Staphylococcus aureus SAOUHSC_01284, Aminotransferase class I/II-fold pyridoxal phosphate-dependent enzyme

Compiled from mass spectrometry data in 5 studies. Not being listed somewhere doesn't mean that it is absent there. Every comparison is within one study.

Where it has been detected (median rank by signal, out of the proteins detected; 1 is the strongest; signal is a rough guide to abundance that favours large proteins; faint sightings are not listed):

* cultured cells; no. 890 of 1600 (4 studies, 190 to 1000)

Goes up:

* monensin-resistant mutant 3 vs susceptible parent strain, in Staphylococcus aureus USA300 JE2 strains grown in Mueller-Hinton broth: 1.7× (n=2)
* monensin-resistant mutant 4 vs susceptible parent strain, in Staphylococcus aureus USA300 JE2 strains grown in Mueller-Hinton broth: 1.3× (n=2)